si:dkey-108k21.14 (si:dkey-108k21.14) in Danio rerio [ENSDARP00000101178]

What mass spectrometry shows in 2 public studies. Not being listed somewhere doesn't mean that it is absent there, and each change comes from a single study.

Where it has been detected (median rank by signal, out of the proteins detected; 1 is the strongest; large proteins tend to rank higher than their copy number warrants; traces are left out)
- larva | rank 740 of 6000 (1 study)
- atrium | rank 1500 of 5300 (1 study)
- ventricle | rank 2500 of 5000 (1 study)